**Culture supernatant proteins of Corynebacterium diphtheriae grown under low iron (1 to 205 of 410)**

Toxigenic Corynebacterium diphtheriae strain 1737 was grown to log phase in a chemically defined medium with very little iron. The spent medium was cleared by centrifugation and filtration, and the proteins were concentrated and identified. Low iron relieves repression by the iron-dependent regulator DtxR, which controls the diphtheria toxin gene and many iron-acquisition genes.

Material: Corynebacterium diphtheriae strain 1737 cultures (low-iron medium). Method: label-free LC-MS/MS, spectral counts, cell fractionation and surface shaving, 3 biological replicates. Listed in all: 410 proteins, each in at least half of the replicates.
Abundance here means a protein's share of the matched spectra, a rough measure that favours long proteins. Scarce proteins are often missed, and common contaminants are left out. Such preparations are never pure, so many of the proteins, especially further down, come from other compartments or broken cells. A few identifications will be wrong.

| rank | gene | accession | name | share (ppm) | found in |
| --- | --- | --- | --- | --- | --- |
| 1 | DIP2010 | Q6NF84 | Putative surface-anchored membrane protein | 16000 | 3/3 |
| 2 | ChtA | Q6NGJ3 | Putative membrane protein | 14000 | 3/3 |
| 3 | DIP0483 | Q6NJC5 | Putative secreted protein | 13000 | 3/3 |
| 4 | DIP2069 | Q6NF32 | Putative secreted protein | 13000 | 3/3 |
| 5 | hmuT | Q6NIZ0 | Iron-related transport system receptor protein | 11000 | 3/3 |
| 6 | DIP1281 | Q6NH65 | Putative invasion protein | 10000 | 3/3 |
| 7 | irp6A | Q6NKC5 | Ferrisiderophore receptor Irp6A | 9700 | 3/3 |
| 8 | tsf | P61332 | Elongation factor Ts | 9400 | 3/3 |
| 9 | DIP2093 | Q6NF16 | Putative Sdr-family related adhesin | 9300 | 3/3 |
| 10 | fas | Q6NFP1 | Enoyl-CoA hydratase 2 | 9000 | 3/3 |
| 11 | DIP2190 | Q6NES7 | Putative polyketide synthase subunit | 8100 | 3/3 |
| 12 | DIP0534 | Q6NJ78 | Putative sugar-binding secreted protein | 7400 | 3/3 |
| 13 | slpA | Q6NJN3 | Surface layer protein A | 7400 | 3/3 |
| 14 | DIP0238 | Q6NK02 | Putative surface-anchored fimbrial subunit | 7100 | 3/3 |
| 15 | DIP1062 | Q6NHR9 | Putative iron-siderophore uptake system exported solute-binding component | 7100 | 3/3 |
| 16 | DIP2116 | Q6NEZ3 | Putative membrane anchored protein | 7100 | 3/3 |
| 17 | DIP0874 | Q6NIA3 | Putative secreted protein | 7000 | 3/3 |
| 18 | ctaC | Q6NG98 | Cytochrome c oxidase subunit 2 | 7000 | 3/3 |
| 19 | DIP0659 | Q6NIV7 | Putative membrane protein | 6900 | 3/3 |
| 20 | DIP0571 | Q6NJ42 | Putative secreted protein | 6900 | 3/3 |
| 21 | tox | Q6NK15 | Diphtheria toxin | 6800 | 3/3 |
| 22 | groEL1 | Q6NJ37 | Chaperonin GroEL 1 | 6600 | 3/3 |
| 23 | tuf | Q6NJD5 | Elongation factor Tu | 6600 | 3/3 |
| 24 | HbpA | Q6NEE5 | Putative membrane protein | 6500 | 3/3 |
| 25 | dnaK | Q6NEY9 | Chaperone protein DnaK | 6400 | 3/3 |
| 26 | pyc | Q6NIX0 | Pyruvate carboxylase | 6200 | 3/3 |
| 27 | csp1 | Q6NES4 | Putative secreted antigen | 6200 | 3/3 |
| 28 | DIP2014 | Q6NF80 | Putative membrane-anchored protein | 6100 | 3/3 |
| 29 | DIP0733 | Q6NIN5 | UPF0182 protein DIP0733 | 5900 | 3/3 |
| 30 | groEL2 | Q6NF74 | Chaperonin GroEL 2 | 5700 | 3/3 |
| 31 | groES | Q6NJ38 | Co-chaperonin GroES | 5600 | 3/3 |
| 32 | DIP0578 | Q6NJ35 | Anti-sigma-D factor RsdA sigma factor binding region domain-containing protein | 5500 | 3/3 |
| 33 | DIP1455 | Q6NGQ3 | PspA/IM30 family protein | 5500 | 3/3 |
| 34 | DIP2128 | Q6NEY1 | Putative substrate-binding transport protein | 5400 | 3/3 |
| 35 | DIP2036 | Q6NF64 | Putative membrane protein | 5300 | 3/3 |
| 36 | DIP2294 | Q6NEI0 | Peptidoglycan glycosyltransferase | 5300 | 3/3 |
| 37 | rpsQ | Q6NJC6 | Small ribosomal subunit protein uS17 | 5200 | 3/3 |
| 38 | ChtC | Q6NJ90 | Putative membrane protein | 5100 | 3/3 |
| 39 | DIP0278 | Q6NJW5 | Putative surface-anchored membrane protein | 5000 | 3/3 |
| 40 | rplL | Q6NJG5 | Large ribosomal subunit protein bL12 | 4900 | 3/3 |
| 41 | icd | Q6NIY5 | Isocitrate dehydrogenase | 4900 | 3/3 |
| 42 | DIP2066 | Q6NF35 | Putative surface-anchored fimbrial associated protein | 4800 | 3/3 |
| 43 | DIP0491 | Q6NJB8 | Putative secreted amino acid hydrolase | 4800 | 3/3 |
| 44 | dirA | Q6NGT3 | Alkyl hydroperoxide reductase C | 4600 | 3/3 |
| 45 | DIP0680 | Q6NIT6 | LytR family transcriptional regulator | 4500 | 3/3 |
| 46 | rpoC | Q6NJF6 | DNA-directed RNA polymerase subunit beta' | 4400 | 3/3 |
| 47 | clpB | Q6NF05 | Chaperone protein ClpB | 4400 | 3/3 |
| 48 | rpoB | P60280 | DNA-directed RNA polymerase subunit beta | 4400 | 3/3 |
| 49 | DIP2015 | Q6NF79 | Putative exported lipase | 4400 | 3/3 |
| 50 | DIP0878 | Q6NI99 | ABM domain-containing protein | 4300 | 3/3 |
| 51 | gap | Q6NH35 | Glyceraldehyde-3-phosphate dehydrogenase | 4200 | 3/3 |
| 52 | cat1 | Q6NFI6 | Succinyl-CoA:Coenzyme A transferase | 4200 | 3/3 |
| 53 | DIP0775 | Q6NIK0 | Resuscitation-promoting factor Rpf1 | 4200 | 3/3 |
| 54 | tig | Q6NFU3 | Trigger factor | 4100 | 3/3 |
| 55 | fumC | Q6NI41 | Fumarate hydratase class II | 4100 | 3/3 |
| 56 | ftsZ | Q6NGD1 | Cell division protein FtsZ | 4100 | 3/3 |
| 57 | ag84 | Q6NGD6 | Cell wall synthesis protein Wag31 | 4000 | 3/3 |
| 58 | pgk | P62411 | Phosphoglycerate kinase | 4000 | 3/3 |
| 59 | atpD | Q6NHS9 | ATP synthase subunit beta | 4000 | 3/3 |
| 60 | DIP2329 | Q6NEE6 | Conserved integral membrane protein | 4000 | 3/3 |
| 61 | DIP0298 | Q6NJU5 | Peptidoglycan glycosyltransferase | 4000 | 3/3 |
| 62 | fusA | Q6NJD6 | Elongation factor G | 3900 | 3/3 |
| 63 | guaB | Q6NJ33 | Inosine-5'-monophosphate dehydrogenase | 3800 | 3/3 |
| 64 | DIP1621 | Q6NGA6 | Putative secreted protein | 3700 | 3/3 |
| 65 | tal | Q6NH42 | Transaldolase | 3600 | 3/3 |
| 66 | carB | Q6NH16 | Carbamoyl-phosphate synthase large chain | 3600 | 3/3 |
| 67 | HtaA | Q6NIZ1 | Putative membrane protein | 3500 | 3/3 |
| 68 | DIP1389 | Q6NGW1 | Putative secreted protein | 3500 | 3/3 |
| 69 | adk | Q6NJ71 | Adenylate kinase | 3500 | 3/3 |
| 70 | DIP0115 | Q6NKB8 | Inos-1-P_synth domain-containing protein | 3500 | 3/3 |
| 71 | rplB | P60400 | Large ribosomal subunit protein uL2 | 3500 | 3/3 |
| 72 | accBC | Q6NIW7 | Biotin carboxylase | 3500 | 3/3 |
| 73 | DIP0235 | Q6NK05 | Putative fimbrial subunit | 3300 | 3/3 |
| 74 | DIP2171 | Q6NEU4 | Putative exported protein | 3300 | 3/3 |
| 75 | DIP1605 | Q6NGC1 | Putative membrane protein | 3300 | 3/3 |
| 76 | DIP1435 | Q6NGS3 | Putative carbohydrate carrier protein (PTS system) | 3300 | 3/3 |
| 77 | DIP0324 | Q6NJR9 | Putative secreted protein | 3300 | 3/3 |
| 78 | DIP0496 | Q6NJB3 | Putative molybdate binding protein (Partial) | 3300 | 3/3 |
| 79 | DIP1086 | Q6NHP5 | Putative iron transport system exported solute-binding component | 3200 | 3/3 |
| 80 | DIP1155 | Q6NHI2 | Putative stress related protein | 3200 | 3/3 |
| 81 | rpsB | Q6NGK5 | Small ribosomal subunit protein uS2 | 3200 | 3/3 |
| 82 | DIP0682 | Q6NIT4 | Putative mannose-1-phosphate guanyltransferase | 3200 | 3/3 |
| 83 | rpsA | Q6NHI9 | 30S ribosomal protein S1 | 3200 | 3/3 |
| 84 | DIP2276 | Q6NEJ7 | UspA domain-containing protein | 3100 | 3/3 |
| 85 | DIP2325 | Q6NEF0 | Putative surface-anchored protein | 3100 | 3/3 |
| 86 | atpA | Q6NHT1 | ATP synthase subunit alpha | 3100 | 3/3 |
| 87 | DIP1660 | Q6NG70 | UPF0337 protein DIP1660 | 3100 | 3/3 |
| 88 | ppiA | Q6NKJ3 | Peptidyl-prolyl cis-trans isomerase | 3100 | 3/3 |
| 89 | fba | Q6NF15 | Fructose-bisphosphate aldolase | 3000 | 3/3 |
| 90 | DIP2306 | Q6NEG8 | Putative hydrolase | 3000 | 3/3 |
| 91 | DIP1119 | Q6NHL7 | Conserved hypothetical exported protein | 3000 | 3/3 |
| 92 | rpsJ | Q6NJD3 | Small ribosomal subunit protein uS10 | 3000 | 3/3 |
| 93 | DIP0730 | Q6NIN8 | Endopeptidase La | 2900 | 3/3 |
| 94 | argS | Q6NHU6 | Arginine--tRNA ligase | 2900 | 3/3 |
| 95 | DIP0442 | Q6NJG0 | Putative membrane protein | 2800 | 3/3 |
| 96 | CirA | Q6NJ89 | Putative membrane protein | 2800 | 3/3 |
| 97 | rplR | Q6NJ86 | Large ribosomal subunit protein uL18 | 2800 | 3/3 |
| 98 | rpsC | Q6NJC9 | Small ribosomal subunit protein uS3 | 2700 | 3/3 |
| 99 | ychF | Q6NI31 | Ribosome-binding ATPase YchF | 2700 | 3/3 |
| 100 | DIP0690 | Q6NIS6 | Putative secreted protein | 2700 | 3/3 |
| 101 | DIP0956 | Q6NI23 | Putative peptide transport system secreted protein | 2700 | 3/3 |
| 102 | ileS | Q6NGD7 | Isoleucine--tRNA ligase | 2700 | 3/3 |
| 103 | purH | Q6NID8 | Bifunctional purine biosynthesis protein PurH | 2700 | 3/3 |
| 104 | DIP0511 | Q6NJA1 | Putative lysine biosynthesis protein | 2700 | 3/3 |
| 105 | DIP0615 | Q6NJ01 | Putative ABC transport system exported protein | 2600 | 3/3 |
| 106 | dtxR | P0DJL7 | Diphtheria toxin repressor | 2600 | 3/3 |
| 107 | odhA | Q6NHX8 | 2-oxoglutarate dehydrogenase, E1 and E2 components | 2600 | 3/3 |
| 108 | DIP1294 | Q6NH52 | SUF system FeS cluster assembly SufBD core domain-containing protein | 2600 | 3/3 |
| 109 | DIP1890 | Q6NFJ8 | Cysteine synthase | 2600 | 3/3 |
| 110 | rpsH | Q6NJ88 | Small ribosomal subunit protein uS8 | 2600 | 3/3 |
| 111 | ftsI | Q6NGC2 | Putative penicillin-binding (Cell division related) protein | 2600 | 3/3 |
| 112 | pckG | Q6NET5 | Phosphoenolpyruvate carboxykinase [GTP] | 2500 | 3/3 |
| 113 | DIP2191 | Q6NES6 | Cutinase family protein | 2500 | 3/3 |
| 114 | DIP0964 | Q6NI15 | Putative protease | 2500 | 3/3 |
| 115 | tpiA | Q6NH37 | Triosephosphate isomerase | 2500 | 3/3 |
| 116 | lysC | Q6NJW6 | Aspartokinase | 2500 | 3/3 |
| 117 | rplJ | Q6NJG6 | Large ribosomal subunit protein uL10 | 2500 | 3/3 |
| 118 | rplF | Q6NJ87 | Large ribosomal subunit protein uL6 | 2400 | 3/3 |
| 119 | DIP0582 | Q6NJ31 | Putative iron transport system binding (Secreted) protein | 2400 | 3/3 |
| 120 | rpsE | Q6NJ85 | Small ribosomal subunit protein uS5 | 2400 | 3/3 |
| 121 | DIP2194 | Q6NES3 | Putative secreted antigen | 2400 | 3/3 |
| 122 | DIP0611 | Q6NJ05 | Putative ABC transport system secreted protein | 2400 | 3/3 |
| 123 | rpmD | Q6NJ84 | Large ribosomal subunit protein uL30 | 2400 | 3/3 |
| 124 | DIP2058 | Q6NF43 | Putative purine phosphoribosyltransferase | 2400 | 3/3 |
| 125 | trxB | Q6NEA3 | Thioredoxin reductase | 2400 | 3/3 |
| 126 | DIP1615 | Q6NGB2 | Non-specific serine/threonine protein kinase | 2300 | 3/3 |
| 127 | ChtB | Q6NGJ4 | Putative membrane protein | 2300 | 3/3 |
| 128 | rplX | P60739 | Large ribosomal subunit protein uL24 | 2300 | 3/3 |
| 129 | frr | P61303 | Ribosome-recycling factor | 2300 | 3/3 |
| 130 | DIP0149 | Q6NK88 | Uncharacterized protein | 2300 | 3/3 |
| 131 | rpmB | Q6NIC6 | Large ribosomal subunit protein bL28 | 2300 | 3/3 |
| 132 | glpD | Q6NEN5 | Putative glycerol-3-phosphate dehydrogenase | 2300 | 3/3 |
| 133 | DIP0450 | Q6NJF3 | Putative secreted protein | 2300 | 3/3 |
| 134 | DIP2265 | Q6NEK8 | Coil containing protein | 2300 | 3/3 |
| 135 | rpmC | Q6NJC7 | Large ribosomal subunit protein uL29 | 2300 | 3/3 |
| 136 | DIP1116 | Q6NHM0 | Putative exported esterase/hydrolase | 2300 | 3/3 |
| 137 | DIP2319 | Q6NEF6 | Superoxide dismutase | 2300 | 3/3 |
| 138 | DIP1546 | Q6NGH1 | DivIVA domain-containing protein | 2300 | 3/3 |
| 139 | mdh | P61974 | Malate dehydrogenase | 2200 | 3/3 |
| 140 | DIP0743 | Q6NIM5 | Serine protease | 2200 | 3/3 |
| 141 | gdh | Q6NGH0 | Glutamate dehydrogenase | 2200 | 3/3 |
| 142 | DIP0386 | Q6NJL5 | Putative ligase | 2200 | 3/3 |
| 143 | rpsM | Q6NJ66 | Small ribosomal subunit protein uS13 | 2200 | 3/3 |
| 144 | ptsI | Q6NGS6 | Phosphoenolpyruvate-protein phosphotransferase | 2200 | 3/3 |
| 145 | acn | Q6NH63 | Aconitate hydratase A | 2200 | 3/3 |
| 146 | DIP0719 | Q6NIP9 | DUF3107 domain-containing protein | 2100 | 3/3 |
| 147 | rplA | Q6NJG9 | Large ribosomal subunit protein uL1 | 2100 | 3/3 |
| 148 | DIP1354 | Q6NGZ3 | Putative membrane protein | 2100 | 3/3 |
| 149 | DIP0173 | Q6NK64 | Putative membrane protein | 2000 | 3/3 |
| 150 | rplI | Q6NEI5 | Large ribosomal subunit protein bL9 | 2000 | 3/3 |
| 151 | murE | Q6NGC3 | UDP-N-acetylmuramoyl-L-alanyl-D-glutamate--2,6-diaminopimelate ligase | 2000 | 3/3 |
| 152 | rpsG | Q6NJD7 | Small ribosomal subunit protein uS7 | 2000 | 3/3 |
| 153 | rplC | P60453 | Large ribosomal subunit protein uL3 | 2000 | 3/3 |
| 154 | rpsI | Q6NJ51 | 30S ribosomal protein S9 | 2000 | 3/3 |
| 155 | DIP1445 | Q6NGR3 | DUF349 domain-containing protein | 2000 | 3/3 |
| 156 | eno | Q6NI61 | Enolase | 1900 | 3/3 |
| 157 | pdhC | Q6NG88 | Dihydrolipoamide acetyltransferase component of pyruvate dehydrogenase complex | 1900 | 3/3 |
| 158 | thrS | Q6NGW2 | Threonine--tRNA ligase | 1900 | 3/3 |
| 159 | DIP0651 | Q6NIW5 | DUF6815 domain-containing protein | 1900 | 3/3 |
| 160 | clpC | Q6NFB1 | ATP-dependent Clp protease ATP-binding subunit | 1900 | 3/3 |
| 161 | pdxS | P60800 | Pyridoxal 5'-phosphate synthase subunit PdxS | 1900 | 3/3 |
| 162 | DIP2007 | Q6NF87 | Rhodanese domain-containing protein | 1900 | 3/3 |
| 163 | rplV | Q6NJD0 | Large ribosomal subunit protein uL22 | 1900 | 3/3 |
| 164 | DIP2336 | Q6NED9 | Phosphoenolpyruvate--glycerone phosphotransferase | 1900 | 3/3 |
| 165 | ackA | Q6NF47 | Acetate kinase | 1900 | 3/3 |
| 166 | HtaB | Q6NIY7 | Membrane protein | 1900 | 3/3 |
| 167 | rpsF | Q6NEI3 | Small ribosomal subunit protein bS6 | 1900 | 3/3 |
| 168 | glmS | Q6NG33 | Glutamine--fructose-6-phosphate aminotransferase [isomerizing] | 1900 | 3/3 |
| 169 | DIP1798 | Q6NFT8 | Aminopeptidase N | 1800 | 2/3 |
| 170 | gatA | Q6NHQ1 | Glutamyl-tRNA(Gln) amidotransferase subunit A | 1800 | 3/3 |
| 171 | DIP0154 | Q6NK83 | Putative endopeptidase | 1800 | 3/3 |
| 172 | DIP0257 | Q6NJY4 | Aminotransferase | 1800 | 3/3 |
| 173 | DIP0059 | Q6NKG7 | FHA domain-containing protein | 1800 | 3/3 |
| 174 | DIP2285 | Q6NEI9 | Putative cation transport protein | 1800 | 3/3 |
| 175 | DIP2226 | Q6NEP2 | Probable surface-anchored fimbrial subunit | 1800 | 3/3 |
| 176 | gpmA | Q6NJL2 | 2,3-bisphosphoglycerate-dependent phosphoglycerate mutase | 1700 | 3/3 |
| 177 | DIP0118 | Q6NKB5 | Putative dehydrogenase | 1700 | 3/3 |
| 178 | tgt | Q6NJZ0 | Queuine tRNA-ribosyltransferase | 1700 | 3/3 |
| 179 | DIP0013 | Q6NKK5 | Long Rib domain-containing protein | 1700 | 3/3 |
| 180 | DIP1427 | Q6NGS7 | Putative sugar related operon transcriptional regulator (PTS system) | 1700 | 3/3 |
| 181 | DIP1341 | Q6NH06 | Putative metallopeptidase | 1700 | 3/3 |
| 182 | nrdE | Q6NFM0 | Ribonucleoside-diphosphate reductase | 1700 | 3/3 |
| 183 | hisS | P60914 | Histidine--tRNA ligase | 1700 | 3/3 |
| 184 | purD | Q6NFF9 | Phosphoribosylamine--glycine ligase | 1700 | 3/3 |
| 185 | serS | Q6NEN2 | Serine--tRNA ligase | 1700 | 3/3 |
| 186 | atpF | Q6NHT3 | ATP synthase subunit b | 1700 | 3/3 |
| 187 | rplK | P60101 | Large ribosomal subunit protein uL11 | 1700 | 3/3 |
| 188 | guaA | P60499 | GMP synthase [glutamine-hydrolyzing] | 1700 | 3/3 |
| 189 | DIP0444 | Q6NJF8 | Putative membrane protein | 1700 | 3/3 |
| 190 | pgi | Q6NIE5 | Glucose-6-phosphate isomerase | 1700 | 3/3 |
| 191 | DIP0881 | Q6NI96 | Secreted protein | 1700 | 3/3 |
| 192 | DIP1263 | Q6NH80 | Putative lipoprotein | 1700 | 3/3 |
| 193 | DIP0926 | Q6NI52 | Putative membrane protein | 1700 | 3/3 |
| 194 | DIP2013 | Q6NF81 | Putative surface-anchored fimbrial subunit | 1700 | 3/3 |
| 195 | prfB | Q6NIM2 | Peptide chain release factor 2 | 1700 | 3/3 |
| 196 | aspA | Q6NH86 | Aspartate ammonia-lyase | 1600 | 3/3 |
| 197 | aroH | Q6NGB1 | Phospho-2-dehydro-3-deoxyheptonate aldolase | 1600 | 3/3 |
| 198 | aceE | Q6NG46 | Pyruvate dehydrogenase E1 component | 1600 | 3/3 |
| 199 | DIP2284 | Q6NEJ0 | Putative thioredoxin | 1600 | 3/3 |
| 200 | DIP1184 | Q6NHF4 | Putative secreted protein | 1600 | 3/3 |
| 201 | glyA | Q6NI47 | Serine hydroxymethyltransferase | 1600 | 3/3 |
| 202 | etfB | Q6NHR1 | Electron transfer flavoprotein beta-subunit | 1600 | 3/3 |
| 203 | DIP1933 | Q6NFF8 | HIT family protein | 1600 | 3/3 |
| 204 | ilvC | Q6NHN2 | Ketol-acid reductoisomerase (NADP(+)) | 1600 | 3/3 |
| 205 | rpsL | Q6NJD8 | Small ribosomal subunit protein uS12 | 1500 | 3/3 |

The supernatant is rich in predicted secreted and surface-anchored proteins, including the heme-binding protein ChtA, the heme receptor HmuT, the siderophore receptor Irp6A, fimbrial subunits, surface layer protein A and diphtheria toxin. Cytoplasmic proteins such as EF-Tu, DnaK and GroEL also appear, which points to some release from lysed cells.